## Eukaryotic translation initiation factor 2 subunit 1 (EIF2S1), Equus caballus

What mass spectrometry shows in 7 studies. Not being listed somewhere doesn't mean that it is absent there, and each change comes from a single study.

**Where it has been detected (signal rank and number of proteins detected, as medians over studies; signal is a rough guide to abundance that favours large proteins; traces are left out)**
myofibroblasts — rank 610 of 3200 (1 study)
articular cartilage — rank 830 of 3000 (1 study)
right ventricle — rank 1100 of 4600 (1 study)
endometrium — rank 830 of 2000 (1 study)
dental pulp — rank 590 of 880 (1 study)
left atrium — rank 1300 of 3800 (2 studies, 1100 to 1500)
right atrium — rank 1300 of 3900 (2 studies, 1100 to 1500)
left ventricle — rank 1300 of 3600 (2 studies, 1100 to 1400)
superficial digital flexor tendon — rank 1600 of 4600 (1 study)
common digital extensor tendon — rank 1600 of 3800 (1 study)
deep digital flexor tendon — rank 1800 of 3900 (1 study)